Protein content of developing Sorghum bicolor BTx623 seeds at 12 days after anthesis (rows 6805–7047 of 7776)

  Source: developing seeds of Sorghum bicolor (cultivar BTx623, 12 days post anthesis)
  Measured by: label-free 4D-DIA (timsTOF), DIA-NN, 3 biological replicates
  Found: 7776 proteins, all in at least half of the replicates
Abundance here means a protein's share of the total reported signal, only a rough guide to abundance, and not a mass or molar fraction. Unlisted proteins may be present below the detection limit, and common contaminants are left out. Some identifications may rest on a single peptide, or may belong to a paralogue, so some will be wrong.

Bifunctional inhibitor/plant lipid transfer protein/seed storage helical domain-containing protein (SORBI_3010G261200): 7 ppm; Arp2/3 complex 34 kDa subunit (SORBI_3001G289700): 7 ppm; EF-hand domain-containing protein (SORBI_3004G080800): 7 ppm, found in 2 of 3; Transmembrane protein 33 homolog (SORBI_3003G212100): 7 ppm; Flowering-promoting factor 1-like protein 3 (SORBI_3006G036300): 7 ppm; Uncharacterized protein (SORBI_3010G038900): 7 ppm; ATP-dependent RNA helicase (SORBI_3002G318800): 7 ppm; Kinesin-like calmodulin-binding protein (SORBI_3006G257200): 7 ppm; Uncharacterized protein (SORBI_3006G147900): 7 ppm; pyruvate dehydrogenase (acetyl-transferring) (SORBI_3001G155500): 7 ppm; Cytokinin hydroxylase (SORBI_3002G197000): 7 ppm; Cytochrome b561 and DOMON domain-containing protein (SORBI_3009G226900): 7 ppm; Rab-GAP TBC domain-containing protein (SORBI_3001G411900): 6.9 ppm; F-box domain-containing protein (SORBI_3003G186600): 6.9 ppm, found in 2 of 3; WIT1/2 N-terminal helical bundle domain-containing protein (SORBI_3009G088000): 6.9 ppm; AB hydrolase-1 domain-containing protein (SORBI_3001G484000): 6.9 ppm; BTB domain-containing protein (SORBI_3007G199500): 6.9 ppm; t-SNARE coiled-coil homology domain-containing protein (SORBI_3004G269000): 6.9 ppm.
CHY-type domain-containing protein (SORBI_3003G262200): 6.9 ppm; Serine carboxypeptidase-like 19 (SORBI_3002G121300): 6.9 ppm; PUM-HD domain-containing protein (SORBI_3003G146600): 6.9 ppm; RRM domain-containing protein (SORBI_3008G015500): 6.9 ppm; Major facilitator superfamily (MFS) profile domain-containing protein (SORBI_3002G076000): 6.9 ppm; non-specific serine/threonine protein kinase (SORBI_3003G230000): 6.9 ppm; Calcineurin B-like protein (CBL01): 6.9 ppm; Seed maturation protein PM41 (SORBI_3003G241400): 6.9 ppm; SANT domain-containing protein (SORBI_3002G343200): 6.9 ppm; Receptor-like serine/threonine-protein kinase (SORBI_3002G333500): 6.8 ppm; CWF21 domain-containing protein (SORBI_3003G213700): 6.8 ppm, found in 2 of 3; RRM domain-containing protein (SORBI_3007G018900): 6.8 ppm; Glycosyltransferase (SORBI_3009G122900): 6.8 ppm; Aminopeptidase (SORBI_3005G134000): 6.8 ppm; Uncharacterized protein (SORBI_3002G155000): 6.8 ppm; TATA-binding protein-associated factor BTAF1 (SORBI_3009G256400): 6.8 ppm; RRM domain-containing protein (SORBI_3008G140700): 6.8 ppm; CBS domain-containing protein (SORBI_3004G345900): 6.8 ppm.
Uncharacterized protein (SORBI_3005G052200): 6.8 ppm; Pectinesterase (SORBI_3002G416000): 6.8 ppm; BSD2 cysteine rich domain-containing protein (SORBI_3009G030900): 6.8 ppm; protein-serine/threonine phosphatase (SORBI_3007G216600): 6.8 ppm; Phytochromobilin synthase (SORBI_3003G425300): 6.8 ppm; Uncharacterized protein (SORBI_3004G320000): 6.8 ppm, found in 2 of 3; Uncharacterized protein (SORBI_3006G062700): 6.8 ppm; MYND-type domain-containing protein (SORBI_3001G122200): 6.8 ppm; 3-ketoacyl-CoA synthase (SORBI_3005G168700): 6.8 ppm; Uncharacterized protein (SORBI_3002G301300): 6.7 ppm; Late embryogenesis abundant protein LEA-2 subgroup domain-containing protein (SORBI_3001G022400): 6.7 ppm; Dicer-like 104 (SORBI_3003G396700): 6.7 ppm; TATA box binding protein associated factor (TAF) histone-like fold domain-containing protein (SORBI_3002G158700): 6.7 ppm; Aluminum-activated malate transporter 9 (SORBI_3010G112300): 6.7 ppm; Mitochondrial import inner membrane translocase subunit Tim21 (SORBI_3001G434200): 6.7 ppm; WRKY domain-containing protein (SORBI_3002G355000): 6.7 ppm; Cyclin-like domain-containing protein (SORBI_3001G469800): 6.7 ppm; Glutaredoxin domain-containing protein (SORBI_3008G118000): 6.7 ppm.
RRM domain-containing protein (SORBI_3001G356500): 6.7 ppm; non-specific serine/threonine protein kinase (SORBI_3003G010500): 6.7 ppm; Carboxypeptidase (SORBI_3008G073800): 6.6 ppm; Lipoyl synthase, chloroplastic (LIP1P): 6.6 ppm; Protein FLX-like 1 (SORBI_3002G313500): 6.6 ppm; galactinol--sucrose galactosyltransferase (SORBI_3002G075800): 6.6 ppm; RNA helicase (SORBI_3002G399200): 6.6 ppm; Ferrochelatase (SORBI_3004G006200): 6.6 ppm; BZIP domain-containing protein (SORBI_3003G332200): 6.6 ppm; Uncharacterized protein (SORBI_3010G183500): 6.6 ppm; Oleosin (SORBI_3009G241900): 6.6 ppm; Uncharacterized protein (SORBI_3003G138600): 6.6 ppm; Uncharacterized protein (SORBI_3009G198900): 6.6 ppm; Bowman-Birk serine protease inhibitors family domain-containing protein (SORBI_3005G215900): 6.6 ppm; Uncharacterized protein (SORBI_3009G200500): 6.6 ppm; Uncharacterized protein (SORBI_3010G201600): 6.6 ppm; non-specific serine/threonine protein kinase (SORBI_3008G046800): 6.6 ppm; CRAL-TRIO domain-containing protein (SORBI_3002G148100): 6.6 ppm.
Transmembrane protein 245 (SORBI_3010G123300): 6.5 ppm; Terpene cyclase/mutase family member (SORBI_3001G179740): 6.5 ppm; Guanosine nucleotide diphosphate dissociation inhibitor (SORBI_3001G329200): 6.5 ppm; Uncharacterized protein (SORBI_3001G428500): 6.5 ppm, found in 2 of 3; Myb-like domain-containing protein (SORBI_3001G294700): 6.5 ppm, found in 2 of 3; Uncharacterized protein (SORBI_3010G165100): 6.5 ppm; Cytochrome P450 (SORBI_3004G006100): 6.5 ppm; Putative glucosyl transferase (170F8.18): 6.5 ppm; Uncharacterized protein (SORBI_3008G081700): 6.5 ppm, found in 2 of 3; non-specific serine/threonine protein kinase (SORBI_3003G024800): 6.5 ppm; SHSP domain-containing protein (SORBI_3001G264300): 6.5 ppm; Uncharacterized protein (SORBI_3005G141400): 6.5 ppm; Fe2OG dioxygenase domain-containing protein (SORBI_3001G244300): 6.5 ppm; Late embryogenesis abundant protein LEA-2 subgroup domain-containing protein (SORBI_3001G429000): 6.5 ppm; Cysteine protease (SORBI_3006G271200): 6.5 ppm; Uncharacterized protein (SORBI_3009G013100): 6.5 ppm; Nudix hydrolase domain-containing protein (SORBI_3002G291300): 6.5 ppm; Uncharacterized protein (SORBI_3002G349000): 6.5 ppm.
Soluble acid invertase (SAI): 6.5 ppm; DPL2 protein (SORBI_3002G375200): 6.5 ppm; Large ribosomal subunit protein bL33c (rpl33): 6.5 ppm; ARID domain-containing protein (SORBI_3010G194700): 6.5 ppm; Citrate transporter-like domain-containing protein (SORBI_3001G504000): 6.4 ppm; Endoglucanase (SORBI_3003G015700): 6.4 ppm, found in 2 of 3; Cytochrome c oxidase assembly factor 3 mitochondrial coiled-coil domain-containing protein (SORBI_3009G203100): 6.4 ppm; Glucose/Sorbosone dehydrogenase domain-containing protein (SORBI_3001G131100): 6.4 ppm; Glutamate decarboxylase (SORBI_3007G152800): 6.4 ppm; RecQ mediated genome instability protein 1 OB-fold domain-containing protein (SORBI_3003G045200): 6.4 ppm; E3 ubiquitin-protein ligase CHIP (SORBI_3007G014900): 6.4 ppm; Serine/threonine-protein kinase RIO1 (SORBI_3007G193800): 6.4 ppm; Glycosyltransferase (SORBI_3002G305600): 6.4 ppm; Pantoate--beta-alanine ligase (SORBI_3001G009900): 6.4 ppm; Proteasome maturation factor UMP1 (SORBI_3004G333500): 6.4 ppm; AB hydrolase-1 domain-containing protein (SORBI_3009G149700): 6.4 ppm; TRASH domain-containing protein (SORBI_3009G232000): 6.4 ppm; NAB domain-containing protein (SORBI_3003G054400): 6.3 ppm.
ABC transporter domain-containing protein (SORBI_3002G131500): 6.3 ppm; RanBP2-type domain-containing protein (SORBI_3006G008600): 6.3 ppm; MAT1 centre domain-containing protein (SORBI_3007G203300): 6.3 ppm; Cell cycle checkpoint control protein RAD9A (SORBI_3001G374800): 6.3 ppm; Protein kinase domain-containing protein (SORBI_3001G449800): 6.3 ppm; C3H1-type domain-containing protein (SORBI_3006G087100): 6.3 ppm; Enoyl reductase (ER) domain-containing protein (SORBI_3005G082700): 6.3 ppm; Late embryogenesis abundant protein LEA-2 subgroup domain-containing protein (SORBI_3002G322500): 6.3 ppm, found in 2 of 3; Protein kinase domain-containing protein (SORBI_3007G163400): 6.3 ppm; non-specific serine/threonine protein kinase (SORBI_3004G157000): 6.3 ppm; Pectinesterase inhibitor domain-containing protein (SORBI_3006G194800): 6.3 ppm; Ribose-5-phosphate isomerase (SORBI_3008G135701): 6.3 ppm; ABC transporter C family member 13 (SORBI_3010G066200): 6.3 ppm; Yippee domain-containing protein (SORBI_3008G097401): 6.3 ppm; SS18 N-terminal domain-containing protein (SORBI_3008G100700): 6.3 ppm; Ras-related protein Rab7 (SORBI_3003G010400): 6.3 ppm; Polyamine transporter PUT1 (SORBI_3007G053100): 6.3 ppm; Nudix hydrolase domain-containing protein (SORBI_3009G077700): 6.3 ppm.
Uncharacterized protein (SORBI_3003G385300): 6.2 ppm; dolichyl-phosphate beta-glucosyltransferase (SORBI_3001G033500): 6.2 ppm; Uncharacterized protein (SORBI_3004G132200): 6.2 ppm; Phosphoinositide phospholipase C (SORBI_3009G027800): 6.2 ppm; SAM domain-containing protein (SORBI_3006G110300): 6.2 ppm; Protein arginine methyltransferase NDUFAF7 (SORBI_3003G202100): 6.2 ppm; Uncharacterized protein (SORBI_3004G077000): 6.2 ppm; Glutaredoxin domain-containing protein (SORBI_3004G300900): 6.2 ppm; SAM domain-containing protein (SORBI_3007G196500): 6.2 ppm; Uncharacterized protein (SORBI_3006G208000): 6.2 ppm, found in 2 of 3; ADP-ribosylation factor-like protein 2 (SORBI_3001G141200): 6.2 ppm; F-box domain-containing protein (SORBI_3002G174500): 6.2 ppm; RNA 3'-terminal phosphate cyclase domain-containing protein (SORBI_3002G238000): 6.2 ppm; Uncharacterized protein (SORBI_3006G270600): 6.2 ppm; Uncharacterized protein (SORBI_3001G094200): 6.2 ppm; Pseudouridine synthase RsuA/RluA-like domain-containing protein (SORBI_3001G408600): 6.2 ppm; Carboxypeptidase (SORBI_3005G186500): 6.1 ppm; Defective in cullin neddylation protein (SORBI_3004G241400): 6.1 ppm.
J domain-containing protein (SORBI_3005G207100): 6.1 ppm; G-patch domain-containing protein (SORBI_3001G434500): 6.1 ppm; RRM domain-containing protein (SORBI_3002G317400): 6.1 ppm; Wbp11/ELF5/Saf1 N-terminal domain-containing protein (SORBI_3002G067800): 6.1 ppm; LisH domain-containing protein (SORBI_3001G001900): 6.1 ppm; Hexosyltransferase (SORBI_3002G274700): 6.1 ppm; Mitochondrial import inner membrane translocase subunit TIM22 (SORBI_3008G111800): 6.1 ppm; Phosphoglycerate mutase-like protein (SORBI_3006G002000): 6.1 ppm; Mediator of RNA polymerase II transcription subunit 7 (SORBI_3006G252100): 6.1 ppm; Glucan endo-1,3-beta-D-glucosidase (SORBI_3002G275800): 6.1 ppm; ATP synthase mitochondrial F1 complex assembly factor 2 (SORBI_3002G395500): 6.1 ppm; UTP23 sensor motif region domain-containing protein (SORBI_3002G277200): 6.1 ppm; arsenate reductase (glutathione/glutaredoxin) (SORBI_3001G308800): 6.1 ppm; RRM domain-containing protein (SORBI_3006G058600): 6.1 ppm; ATP-dependent DNA helicase 2 subunit KU70 (SORBI_3002G056400): 6.1 ppm; Hydroxyproline O-arabinosyltransferase-like domain-containing protein (SORBI_3003G393200): 6.1 ppm; Uncharacterized protein (SORBI_3001G446300): 6.1 ppm; CHY-type domain-containing protein (SORBI_3009G222200): 6 ppm.
Transcription elongation factor 1 homolog (SORBI_3010G042100): 6 ppm; Proline-rich protein (SORBI_3001G266300): 6 ppm; Ribosomal RNA-processing protein 7 C-terminal domain-containing protein (SORBI_3004G252000): 6 ppm; Uncharacterized protein (SORBI_3007G167300): 6 ppm; Thioredoxin domain-containing protein (SORBI_3007G107850): 6 ppm; Uncharacterized protein (SORBI_3001G451901): 6 ppm; Splicing factor YJU2 (SORBI_3003G201900): 6 ppm; Uncharacterized protein (SORBI_3010G152000): 6 ppm; NTF2 domain-containing protein (SORBI_3001G335600): 6 ppm, found in 2 of 3; SHSP domain-containing protein (SORBI_3003G081900): 6 ppm, found in 2 of 3; Uncharacterized protein (SORBI_3003G397200): 6 ppm; Uncharacterized protein (SORBI_3001G029000): 6 ppm; SWI/SNF complex subunit SWI3B (SORBI_3004G077600): 6 ppm; ACT domain-containing protein ACR (SORBI_3001G338500): 6 ppm; RING-type E3 ubiquitin transferase (SORBI_3009G227900): 6 ppm; SUPPRESSOR OF ABI3-5 (SORBI_3003G280800): 6 ppm; GPI-anchored protein LLG1-like domain-containing protein (SORBI_3002G241900): 5.9 ppm; Pre-mRNA-splicing factor 38 (SORBI_3010G033400): 5.9 ppm.
C3H1-type domain-containing protein (SORBI_3003G117700): 5.9 ppm; chitinase (SORBI_3003G364300): 5.9 ppm; Rad60/SUMO-like domain-containing protein (SORBI_3003G214500): 5.9 ppm; DNA-(apurinic or apyrimidinic site) endonuclease (SORBI_3007G031300): 5.9 ppm; chorismate mutase (SORBI_3007G141500): 5.9 ppm; BZIP domain-containing protein (SORBI_3009G178800): 5.9 ppm; poly(A)-specific ribonuclease (SORBI_3007G140500): 5.9 ppm; Serine aminopeptidase S33 domain-containing protein (SORBI_3003G162400): 5.9 ppm; NAD(P)-binding domain-containing protein (SORBI_3001G400000): 5.9 ppm; NAD(P)-binding domain-containing protein (SORBI_3002G029800): 5.9 ppm; Protein preY, mitochondrial (SORBI_3001G238700): 5.9 ppm; Knottin scorpion toxin-like domain-containing protein (SORBI_3002G053201): 5.9 ppm; UBC core domain-containing protein (SORBI_3001G116700): 5.9 ppm; Nucleoside phosphorylase domain-containing protein (SORBI_3003G007900): 5.9 ppm; Steroid nuclear receptor ligand-binding (SORBI_3006G125400): 5.9 ppm; IQ domain-containing protein IQM3 (SORBI_3005G036800): 5.8 ppm; Vacuolar protein sorting-associated protein 62 (SORBI_3002G351300): 5.8 ppm, found in 2 of 3; Ubiquitin carboxyl-terminal hydrolase (SORBI_3008G176000): 5.8 ppm.
Uncharacterized protein (SORBI_3009G216700): 5.8 ppm; Protein ENHANCED DISEASE RESISTANCE 2 C-terminal domain-containing protein (SORBI_3007G041400): 5.8 ppm; B30.2/SPRY domain-containing protein (SORBI_3005G032500): 5.8 ppm; Anaphase-promoting complex subunit 1 (SORBI_3009G104900): 5.8 ppm; non-specific serine/threonine protein kinase (SORBI_3004G106400): 5.8 ppm; Cytochrome P450 (SORBI_3002G273700): 5.8 ppm; Uncharacterized protein (SORBI_3007G209400): 5.8 ppm; Serine decarboxylase (SORBI_3004G170200): 5.8 ppm; Acyltransferase (SORBI_3004G261900): 5.8 ppm; Knottins-like domain-containing protein (SORBI_3003G415700): 5.8 ppm, found in 2 of 3; Protein FLX-like 3 (SORBI_3008G067600): 5.8 ppm; Uncharacterized protein (SORBI_3007G158200): 5.8 ppm; BTB domain-containing protein (SORBI_3002G045400): 5.8 ppm; Reticulon-like protein (SORBI_3001G068700): 5.8 ppm, found in 2 of 3; Autophagy-related protein 18c (SORBI_3003G053800): 5.8 ppm; U1-type domain-containing protein (SORBI_3003G037900): 5.8 ppm; Amidase domain-containing protein (SORBI_3002G301600): 5.7 ppm; Uncharacterized protein (SORBI_3003G241800): 5.7 ppm.
EF-hand domain-containing protein (SORBI_3004G333700): 5.7 ppm; NmrA-like domain-containing protein (SORBI_3007G173800): 5.7 ppm; signal-recognition-particle GTPase (SORBI_3005G039500): 5.7 ppm; Uncharacterized protein (SORBI_3002G327500): 5.7 ppm; Transcription factor CBF/NF-Y/archaeal histone domain-containing protein (SORBI_3010G119200): 5.7 ppm; Uncharacterized protein (SORBI_3001G401400): 5.7 ppm; Cytochrome b561 and DOMON domain-containing protein (SORBI_3006G133600): 5.7 ppm; Ketoreductase domain-containing protein (SORBI_3002G171600): 5.7 ppm; 3-beta hydroxysteroid dehydrogenase/isomerase domain-containing protein (SORBI_3004G261300): 5.7 ppm; Receptor-like serine/threonine-protein kinase (SORBI_3001G020500): 5.7 ppm; Uncharacterized protein (SORBI_3003G224700): 5.7 ppm; Uncharacterized protein (SORBI_3008G176600): 5.7 ppm; Methyltransferase (SORBI_3003G342500): 5.7 ppm; Uncharacterized protein (SORBI_3002G141800): 5.7 ppm; Uncharacterized protein (SORBI_3003G122400): 5.7 ppm; Metallo-beta-lactamase domain-containing protein (SORBI_3008G193200): 5.7 ppm; DUF4005 domain-containing protein (SORBI_3003G346000): 5.7 ppm; Membrin (SORBI_3001G149700): 5.7 ppm.
Glutathione S-transferase 3, mitochondrial (SORBI_3001G119500): 5.7 ppm, found in 2 of 3; TAFII55 protein conserved region domain-containing protein (SORBI_3003G238100): 5.6 ppm; JmjC domain-containing protein (SORBI_3002G247200): 5.6 ppm; non-specific serine/threonine protein kinase (SORBI_3004G279100): 5.6 ppm; Bifunctional inhibitor/plant lipid transfer protein/seed storage helical domain-containing protein (SORBI_3003G399600): 5.6 ppm; SMP domain-containing protein (SORBI_3001G090900): 5.6 ppm; Pentacotripeptide-repeat region of PRORP domain-containing protein (SORBI_3009G213200): 5.6 ppm; Aminotransferase class I/classII large domain-containing protein (SORBI_3001G215300): 5.6 ppm; Protein kinase domain-containing protein (SORBI_3001G002000): 5.6 ppm.